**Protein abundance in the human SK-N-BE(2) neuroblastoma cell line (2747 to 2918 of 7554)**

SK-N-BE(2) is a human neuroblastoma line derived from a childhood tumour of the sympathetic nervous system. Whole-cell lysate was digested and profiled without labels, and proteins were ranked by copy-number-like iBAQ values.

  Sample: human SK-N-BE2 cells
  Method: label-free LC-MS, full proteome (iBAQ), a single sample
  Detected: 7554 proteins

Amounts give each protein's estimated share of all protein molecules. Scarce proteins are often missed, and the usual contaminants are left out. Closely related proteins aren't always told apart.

{"Rank": 2747, "Gene name": "NCS1", "Name": "Neuronal calcium sensor 1", "Amount (ppm)": 35}
{"Rank": 2748, "Gene name": "NQO1", "Name": "NAD(P)H dehydrogenase [quinone] 1", "Amount (ppm)": 35}
{"Rank": 2749, "Gene name": "HACL1", "Name": "2-hydroxyacyl-CoA lyase 1", "Amount (ppm)": 35}
{"Rank": 2750, "Gene name": "RAB33A", "Name": "Ras-related protein Rab-33A", "Amount (ppm)": 35}
{"Rank": 2751, "Gene name": "DYNC1LI2", "Name": "Cytoplasmic dynein 1 light intermediate chain 2", "Amount (ppm)": 35}
{"Rank": 2752, "Gene name": "PTPN9", "Name": "Tyrosine-protein phosphatase non-receptor type 9", "Amount (ppm)": 35}
{"Rank": 2753, "Gene name": "TIPIN", "Name": "TIMELESS-interacting protein", "Amount (ppm)": 35}
{"Rank": 2754, "Gene name": "CIAO1", "Name": "Probable cytosolic iron-sulfur protein assembly protein CIAO1", "Amount (ppm)": 35}
{"Rank": 2755, "Gene name": "PPP1R18", "Name": "Phostensin", "Amount (ppm)": 35}
{"Rank": 2756, "Gene name": "DACH1", "Name": "Dachshund homolog 1", "Amount (ppm)": 35}
{"Rank": 2757, "Gene name": "OCRL", "Name": "Inositol polyphosphate 5-phosphatase OCRL", "Amount (ppm)": 35}
{"Rank": 2758, "Gene name": "GFRA2", "Name": "GDNF family receptor alpha-2", "Amount (ppm)": 35}
{"Rank": 2759, "Gene name": "TUBB4A", "Name": "Tubulin beta-4A chain", "Amount (ppm)": 35}
{"Rank": 2760, "Gene name": "MRPL13", "Name": "Large ribosomal subunit protein uL13m", "Amount (ppm)": 35}
{"Rank": 2761, "Gene name": "DDX49", "Name": "Probable ATP-dependent RNA helicase DDX49", "Amount (ppm)": 35}
{"Rank": 2762, "Gene name": "RP2", "Name": "Protein XRP2", "Amount (ppm)": 35}
{"Rank": 2763, "Gene name": "PPAN", "Name": "Suppressor of SWI4 1 homolog", "Amount (ppm)": 35}
{"Rank": 2764, "Gene name": "SPRYD7", "Name": "SPRY domain-containing protein 7", "Amount (ppm)": 35}
{"Rank": 2765, "Gene name": "PRPF38A", "Name": "Pre-mRNA-splicing factor 38A", "Amount (ppm)": 35}
{"Rank": 2766, "Gene name": "RANBP3", "Name": "Ran-binding protein 3", "Amount (ppm)": 35}
{"Rank": 2767, "Gene name": "NRDC", "Name": "Nardilysin", "Amount (ppm)": 34}
{"Rank": 2768, "Gene name": "THRAP3", "Name": "Thyroid hormone receptor-associated protein 3", "Amount (ppm)": 34}
{"Rank": 2769, "Gene name": "NBN", "Name": "Nibrin", "Amount (ppm)": 34}
{"Rank": 2770, "Gene name": "NMD3", "Name": "60S ribosomal export protein NMD3", "Amount (ppm)": 34}
{"Rank": 2771, "Gene name": "ATP6V0A2", "Name": "V-type proton ATPase 116 kDa subunit a 2", "Amount (ppm)": 34}
{"Rank": 2772, "Gene name": "ALG9", "Name": "Alpha-1,2-mannosyltransferase ALG9", "Amount (ppm)": 34}
{"Rank": 2773, "Gene name": "VPS37B", "Name": "Vacuolar protein sorting-associated protein 37B", "Amount (ppm)": 34}
{"Rank": 2774, "Gene name": "PMM2", "Name": "Phosphomannomutase 2", "Amount (ppm)": 34}
{"Rank": 2775, "Gene name": "ORMDL3", "Name": "ORM1-like protein 3", "Amount (ppm)": 34}
{"Rank": 2776, "Gene name": "WDR36", "Name": "WD repeat-containing protein 36", "Amount (ppm)": 34}
{"Rank": 2777, "Gene name": "UBE2R2", "Name": "Ubiquitin-conjugating enzyme E2 R2", "Amount (ppm)": 34}
{"Rank": 2778, "Gene name": "ABHD10", "Name": "Palmitoyl-protein thioesterase ABHD10, mitochondrial", "Amount (ppm)": 34}
{"Rank": 2779, "Gene name": "VPS26A", "Name": "Vacuolar protein sorting-associated protein 26A", "Amount (ppm)": 34}
{"Rank": 2780, "Gene name": "PEG10", "Name": "Retrotransposon-derived protein PEG10", "Amount (ppm)": 34}
{"Rank": 2781, "Gene name": "SMG9", "Name": "Nonsense-mediated mRNA decay factor SMG9", "Amount (ppm)": 34}
{"Rank": 2782, "Gene name": "PIH1D1", "Name": "PIH1 domain-containing protein 1", "Amount (ppm)": 34}
{"Rank": 2783, "Gene name": "PPP1R10", "Name": "Serine/threonine-protein phosphatase 1 regulatory subunit 10", "Amount (ppm)": 34}
{"Rank": 2784, "Gene name": "RABGGTA", "Name": "Geranylgeranyl transferase type-2 subunit alpha", "Amount (ppm)": 34}
{"Rank": 2785, "Gene name": "LMF2", "Name": "Lipase maturation factor 2", "Amount (ppm)": 34}
{"Rank": 2786, "Gene name": "TNKS1BP1", "Name": "182 kDa tankyrase-1-binding protein", "Amount (ppm)": 34}
{"Rank": 2787, "Gene name": "NME7", "Name": "Nucleoside diphosphate kinase homolog 7", "Amount (ppm)": 34}
{"Rank": 2788, "Gene name": "KTI12", "Name": "Protein KTI12 homolog", "Amount (ppm)": 34}
{"Rank": 2789, "Gene name": "LARP4", "Name": "La-related protein 4", "Amount (ppm)": 34}
{"Rank": 2790, "Gene name": "NOL7", "Name": "U3 small nucleolar RNA-associated protein NOL7", "Amount (ppm)": 34}
{"Rank": 2791, "Gene name": "TOMM20", "Name": "Mitochondrial import receptor subunit TOM20 homolog", "Amount (ppm)": 34}
{"Rank": 2792, "Gene name": "XRCC4", "Name": "DNA repair protein XRCC4", "Amount (ppm)": 34}
{"Rank": 2793, "Gene name": "BCAT2", "Name": "Branched-chain-amino-acid aminotransferase, mitochondrial", "Amount (ppm)": 34}
{"Rank": 2794, "Gene name": "PPWD1", "Name": "Peptidylprolyl isomerase domain and WD repeat-containing protein 1", "Amount (ppm)": 34}
{"Rank": 2795, "Gene name": "RUFY1", "Name": "RUN and FYVE domain-containing protein 1", "Amount (ppm)": 34}
{"Rank": 2796, "Gene name": "TMX2", "Name": "Thioredoxin-related transmembrane protein 2", "Amount (ppm)": 34}
{"Rank": 2797, "Gene name": "PAK4", "Name": "Serine/threonine-protein kinase PAK 4", "Amount (ppm)": 34}
{"Rank": 2798, "Gene name": "DUSP12", "Name": "Dual specificity protein phosphatase 12", "Amount (ppm)": 34}
{"Rank": 2799, "Gene name": "SRGAP2", "Name": "SLIT-ROBO Rho GTPase-activating protein 2", "Amount (ppm)": 34}
{"Rank": 2800, "Gene name": "ARID1A", "Name": "AT-rich interactive domain-containing protein 1A", "Amount (ppm)": 34}
{"Rank": 2801, "Gene name": "ADGRE5", "Name": "Adhesion G protein-coupled receptor E5", "Amount (ppm)": 34}
{"Rank": 2802, "Gene name": "DHX29", "Name": "ATP-dependent RNA helicase DHX29", "Amount (ppm)": 34}
{"Rank": 2803, "Gene name": "PXMP2", "Name": "Peroxisomal membrane protein 2", "Amount (ppm)": 34}
{"Rank": 2804, "Gene name": "ARID3A", "Name": "AT-rich interactive domain-containing protein 3A", "Amount (ppm)": 34}
{"Rank": 2805, "Gene name": "UBE2Z", "Name": "Ubiquitin-conjugating enzyme E2 Z", "Amount (ppm)": 34}
{"Rank": 2806, "Gene name": "MTMR2", "Name": "Phosphatidylinositol-3,5-bisphosphate 3-phosphatase MTMR2", "Amount (ppm)": 33}
{"Rank": 2807, "Gene name": "UQCC1", "Name": "Ubiquinol-cytochrome c reductase complex assembly factor 1", "Amount (ppm)": 33}
{"Rank": 2808, "Gene name": "ZNF598", "Name": "E3 ubiquitin-protein ligase ZNF598", "Amount (ppm)": 33}
{"Rank": 2809, "Gene name": "AMDHD2", "Name": "N-acetylglucosamine-6-phosphate deacetylase", "Amount (ppm)": 33}
{"Rank": 2810, "Gene name": "GRIPAP1", "Name": "GRIP1-associated protein 1", "Amount (ppm)": 33}
{"Rank": 2811, "Gene name": "P4HA1", "Name": "Prolyl 4-hydroxylase subunit alpha-1", "Amount (ppm)": 33}
{"Rank": 2812, "Gene name": "NFKB1", "Name": "Nuclear factor NF-kappa-B p105 subunit", "Amount (ppm)": 33}
{"Rank": 2813, "Gene name": "CCDC25", "Name": "Coiled-coil domain-containing protein 25", "Amount (ppm)": 33}
{"Rank": 2814, "Gene name": "TMEM38B", "Name": "Trimeric intracellular cation channel type B", "Amount (ppm)": 33}
{"Rank": 2815, "Gene name": "NOP56", "Name": "Nucleolar protein 56", "Amount (ppm)": 33}
{"Rank": 2816, "Gene name": "COPG2", "Name": "Coatomer subunit gamma-2", "Amount (ppm)": 33}
{"Rank": 2817, "Gene name": "SUPT5H", "Name": "Transcription elongation factor SPT5", "Amount (ppm)": 33}
{"Rank": 2818, "Gene name": "TRMT61A", "Name": "tRNA (adenine(58)-N(1))-methyltransferase catalytic subunit TRMT61A", "Amount (ppm)": 33}
{"Rank": 2819, "Gene name": "NTAN1", "Name": "Protein N-terminal asparagine amidohydrolase", "Amount (ppm)": 33}
{"Rank": 2820, "Gene name": "CDK6", "Name": "Cyclin-dependent kinase 6", "Amount (ppm)": 33}
{"Rank": 2821, "Gene name": "PPP4R3A", "Name": "Serine/threonine-protein phosphatase 4 regulatory subunit 3A", "Amount (ppm)": 33}
{"Rank": 2822, "Gene name": "TOR1AIP2", "Name": "Torsin-1A-interacting protein 2", "Amount (ppm)": 33}
{"Rank": 2823, "Gene name": "NDUFA13", "Name": "NADH dehydrogenase [ubiquinone] 1 alpha subcomplex subunit 13", "Amount (ppm)": 33}
{"Rank": 2824, "Gene name": "MLF2", "Name": "Myeloid leukemia factor 2", "Amount (ppm)": 33}
{"Rank": 2825, "Gene name": "SDAD1", "Name": "Protein SDA1 homolog", "Amount (ppm)": 33}
{"Rank": 2826, "Gene name": "CTH", "Name": "Cystathionine gamma-lyase", "Amount (ppm)": 33}
{"Rank": 2827, "Gene name": "MRTO4", "Name": "mRNA turnover protein 4 homolog", "Amount (ppm)": 33}
{"Rank": 2828, "Gene name": "SLC6A6", "Name": "Sodium- and chloride-dependent taurine transporter", "Amount (ppm)": 33}
{"Rank": 2829, "Gene name": "CDC23", "Name": "Cell division cycle protein 23 homolog", "Amount (ppm)": 33}
{"Rank": 2830, "Gene name": "MEAK7", "Name": "MTOR-associated protein MEAK7", "Amount (ppm)": 33}
{"Rank": 2831, "Gene name": "GNAQ", "Name": "Guanine nucleotide-binding protein G(q) subunit alpha", "Amount (ppm)": 33}
{"Rank": 2832, "Gene name": "WASHC5", "Name": "WASH complex subunit 5", "Amount (ppm)": 33}
{"Rank": 2833, "Gene name": "CLP1", "Name": "Polyribonucleotide 5'-hydroxyl-kinase Clp1", "Amount (ppm)": 33}
{"Rank": 2834, "Gene name": "LRRC20", "Name": "Leucine-rich repeat-containing protein 20", "Amount (ppm)": 33}
{"Rank": 2835, "Gene name": "USP47", "Name": "Ubiquitin carboxyl-terminal hydrolase 47", "Amount (ppm)": 33}
{"Rank": 2836, "Gene name": "SELENOF", "Name": "Selenoprotein F", "Amount (ppm)": 33}
{"Rank": 2837, "Gene name": "SDE2", "Name": "Splicing regulator SDE2", "Amount (ppm)": 33}
{"Rank": 2838, "Gene name": "PPP2CB", "Name": "Serine/threonine-protein phosphatase 2A catalytic subunit beta isoform", "Amount (ppm)": 33}
{"Rank": 2839, "Gene name": "USP9X", "Name": "Ubiquitin carboxyl-terminal hydrolase 9X", "Amount (ppm)": 33}
{"Rank": 2840, "Gene name": "RALB", "Name": "Ras-related protein Ral-B", "Amount (ppm)": 33}
{"Rank": 2841, "Gene name": "CUL4A", "Name": "Cullin-4A", "Amount (ppm)": 33}
{"Rank": 2842, "Gene name": "MRPS7", "Name": "Small ribosomal subunit protein uS7m", "Amount (ppm)": 33}
{"Rank": 2843, "Gene name": "TRIM67", "Name": "Tripartite motif-containing protein 67", "Amount (ppm)": 33}
{"Rank": 2844, "Gene name": "CHMP7", "Name": "Charged multivesicular body protein 7", "Amount (ppm)": 33}
{"Rank": 2845, "Gene name": "PPOX", "Name": "Protoporphyrinogen oxidase", "Amount (ppm)": 33}
{"Rank": 2846, "Gene name": "ABI2", "Name": "Abl interactor 2", "Amount (ppm)": 33}
{"Rank": 2847, "Gene name": "KIF2C", "Name": "Kinesin-like protein KIF2C", "Amount (ppm)": 33}
{"Rank": 2848, "Gene name": "WDR3", "Name": "WD repeat-containing protein 3", "Amount (ppm)": 33}
{"Rank": 2849, "Gene name": "TLN2", "Name": "Talin-2", "Amount (ppm)": 33}
{"Rank": 2850, "Gene name": "STRN4", "Name": "Striatin-4", "Amount (ppm)": 33}
{"Rank": 2851, "Gene name": "TRAF2", "Name": "TNF receptor-associated factor 2", "Amount (ppm)": 33}
{"Rank": 2852, "Gene name": "ZCCHC8", "Name": "Zinc finger CCHC domain-containing protein 8", "Amount (ppm)": 33}
{"Rank": 2853, "Gene name": "TMED7/TICAM2", "Name": "Transmembrane emp24 domain-containing protein 7", "Amount (ppm)": 33}
{"Rank": 2854, "Gene name": "NKIRAS2", "Name": "NF-kappa-B inhibitor-interacting Ras-like protein 2", "Amount (ppm)": 33}
{"Rank": 2855, "Gene name": "KIF11", "Name": "Kinesin-like protein KIF11", "Amount (ppm)": 33}
{"Rank": 2856, "Gene name": "ARFGAP3", "Name": "ADP-ribosylation factor GTPase-activating protein 3", "Amount (ppm)": 33}
{"Rank": 2857, "Gene name": "FBL", "Name": "rRNA 2'-O-methyltransferase fibrillarin", "Amount (ppm)": 33}
{"Rank": 2858, "Gene name": "GOLGA4", "Name": "Golgin subfamily A member 4", "Amount (ppm)": 33}
{"Rank": 2859, "Gene name": "EXOC1", "Name": "Exocyst complex component 1", "Amount (ppm)": 33}
{"Rank": 2860, "Gene name": "HERC4", "Name": "Probable E3 ubiquitin-protein ligase HERC4", "Amount (ppm)": 32}
{"Rank": 2861, "Gene name": "TOM1", "Name": "Target of Myb1 membrane trafficking protein", "Amount (ppm)": 32}
{"Rank": 2862, "Gene name": "NAA20", "Name": "N-alpha-acetyltransferase 20", "Amount (ppm)": 32}
{"Rank": 2863, "Gene name": "SAFB2", "Name": "Scaffold attachment factor B2", "Amount (ppm)": 32}
{"Rank": 2864, "Gene name": "TRMT1L", "Name": "tRNA (guanine(27)-N(2))-dimethyltransferase", "Amount (ppm)": 32}
{"Rank": 2865, "Gene name": "DPP9", "Name": "Dipeptidyl peptidase 9", "Amount (ppm)": 32}
{"Rank": 2866, "Gene name": "ROCK2", "Name": "Rho-associated protein kinase 2", "Amount (ppm)": 32}
{"Rank": 2867, "Gene name": "AVL9", "Name": "Late secretory pathway protein AVL9 homolog", "Amount (ppm)": 32}
{"Rank": 2868, "Gene name": "WAC", "Name": "WW domain-containing adapter protein with coiled-coil", "Amount (ppm)": 32}
{"Rank": 2869, "Gene name": "MCRIP2", "Name": "MAPK regulated corepressor interacting protein 2", "Amount (ppm)": 32}
{"Rank": 2870, "Gene name": "PLEKHH3", "Name": "Pleckstrin homology domain-containing family H member 3", "Amount (ppm)": 32}
{"Rank": 2871, "Gene name": "ACTR3B", "Name": "Actin-related protein 3B", "Amount (ppm)": 32}
{"Rank": 2872, "Gene name": "ERGIC2", "Name": "Endoplasmic reticulum-Golgi intermediate compartment protein 2", "Amount (ppm)": 32}
{"Rank": 2873, "Gene name": "TRAPPC1", "Name": "Trafficking protein particle complex subunit 1", "Amount (ppm)": 32}
{"Rank": 2874, "Gene name": "SELENOH", "Name": "Selenoprotein H", "Amount (ppm)": 32}
{"Rank": 2875, "Gene name": "CD46", "Name": "Membrane cofactor protein", "Amount (ppm)": 32}
{"Rank": 2876, "Gene name": "GPAA1", "Name": "GPI-anchor transamidase component GPAA1", "Amount (ppm)": 32}
{"Rank": 2877, "Gene name": "ZMYM2", "Name": "Zinc finger MYM-type protein 2", "Amount (ppm)": 32}
{"Rank": 2878, "Gene name": "BNIP1", "Name": "Vesicle transport protein SEC20", "Amount (ppm)": 32}
{"Rank": 2879, "Gene name": "RBBP6", "Name": "E3 ubiquitin-protein ligase RBBP6", "Amount (ppm)": 32}
{"Rank": 2880, "Gene name": "TERF2IP", "Name": "Telomeric repeat-binding factor 2-interacting protein 1", "Amount (ppm)": 32}
{"Rank": 2881, "Gene name": "MRPL10", "Name": "Large ribosomal subunit protein uL10m", "Amount (ppm)": 32}
{"Rank": 2882, "Gene name": "AGO1", "Name": "Protein argonaute-1", "Amount (ppm)": 32}
{"Rank": 2883, "Gene name": "COQ7", "Name": "NADPH-dependent 3-demethoxyubiquinone 3-hydroxylase, mitochondrial", "Amount (ppm)": 32}
{"Rank": 2884, "Gene name": "NUDT9", "Name": "ADP-ribose pyrophosphatase, mitochondrial", "Amount (ppm)": 32}
{"Rank": 2885, "Gene name": "UHRF1", "Name": "E3 ubiquitin-protein ligase UHRF1", "Amount (ppm)": 32}
{"Rank": 2886, "Gene name": "TOMM5", "Name": "Mitochondrial import receptor subunit TOM5 homolog", "Amount (ppm)": 32}
{"Rank": 2887, "Gene name": "DDX59", "Name": "Probable ATP-dependent RNA helicase DDX59", "Amount (ppm)": 32}
{"Rank": 2888, "Gene name": "SLC5A6", "Name": "Sodium-dependent multivitamin transporter", "Amount (ppm)": 32}
{"Rank": 2889, "Gene name": "DDX28", "Name": "Probable ATP-dependent RNA helicase DDX28", "Amount (ppm)": 32}
{"Rank": 2890, "Gene name": "CPSF1", "Name": "Cleavage and polyadenylation specificity factor subunit 1", "Amount (ppm)": 32}
{"Rank": 2891, "Gene name": "UBXN4", "Name": "UBX domain-containing protein 4", "Amount (ppm)": 32}
{"Rank": 2892, "Gene name": "GATC", "Name": "Glutamyl-tRNA(Gln) amidotransferase subunit C, mitochondrial", "Amount (ppm)": 32}
{"Rank": 2893, "Gene name": "PYGO2", "Name": "Pygopus homolog 2", "Amount (ppm)": 32}
{"Rank": 2894, "Gene name": "CNOT10", "Name": "CCR4-NOT transcription complex subunit 10", "Amount (ppm)": 32}
{"Rank": 2895, "Gene name": "THOC1", "Name": "THO complex subunit 1", "Amount (ppm)": 32}
{"Rank": 2896, "Gene name": "AAR2", "Name": "Protein AAR2 homolog", "Amount (ppm)": 32}
{"Rank": 2897, "Gene name": "ICAM2", "Name": "Intercellular adhesion molecule 2", "Amount (ppm)": 32}
{"Rank": 2898, "Gene name": "PLIN2", "Name": "Perilipin-2", "Amount (ppm)": 32}
{"Rank": 2899, "Gene name": "AP1S1", "Name": "AP-1 complex subunit sigma-1A", "Amount (ppm)": 32}
{"Rank": 2900, "Gene name": "PLCB3", "Name": "1-phosphatidylinositol 4,5-bisphosphate phosphodiesterase beta-3", "Amount (ppm)": 32}
{"Rank": 2901, "Gene name": "NRAS", "Name": "GTPase NRas", "Amount (ppm)": 32}
{"Rank": 2902, "Gene name": "STUB1", "Name": "E3 ubiquitin-protein ligase CHIP", "Amount (ppm)": 32}
{"Rank": 2903, "Gene name": "TAF12", "Name": "Transcription initiation factor TFIID subunit 12", "Amount (ppm)": 32}
{"Rank": 2904, "Gene name": "CDK2", "Name": "Cyclin-dependent kinase 2", "Amount (ppm)": 32}
{"Rank": 2905, "Gene name": "MRPS18B", "Name": "Small ribosomal subunit protein mS40", "Amount (ppm)": 31}
{"Rank": 2906, "Gene name": "BRCC3", "Name": "Lys-63-specific deubiquitinase BRCC36", "Amount (ppm)": 31}
{"Rank": 2907, "Gene name": "RBM7", "Name": "RNA-binding protein 7", "Amount (ppm)": 31}
{"Rank": 2908, "Gene name": "ASRGL1", "Name": "Isoaspartyl peptidase/L-asparaginase", "Amount (ppm)": 31}
{"Rank": 2909, "Gene name": "APPL1", "Name": "DCC-interacting protein 13-alpha", "Amount (ppm)": 31}
{"Rank": 2910, "Gene name": "GBF1", "Name": "Golgi-specific brefeldin A-resistance guanine nucleotide exchange factor 1", "Amount (ppm)": 31}
{"Rank": 2911, "Gene name": "FAM177A1", "Name": "Protein FAM177A1", "Amount (ppm)": 31}
{"Rank": 2912, "Gene name": "UBXN6", "Name": "UBX domain-containing protein 6", "Amount (ppm)": 31}
{"Rank": 2913, "Gene name": "MRPL41", "Name": "Large ribosomal subunit protein mL41", "Amount (ppm)": 31}
{"Rank": 2914, "Gene name": "GEMIN4", "Name": "Gem-associated protein 4", "Amount (ppm)": 31}
{"Rank": 2915, "Gene name": "GOLGA3", "Name": "Golgin subfamily A member 3", "Amount (ppm)": 31}
{"Rank": 2916, "Gene name": "MRPS18C", "Name": "Small ribosomal subunit protein bS18m", "Amount (ppm)": 31}
{"Rank": 2917, "Gene name": "RBSN", "Name": "Rabenosyn-5", "Amount (ppm)": 31}
{"Rank": 2918, "Gene name": "BYSL", "Name": "Bystin", "Amount (ppm)": 31}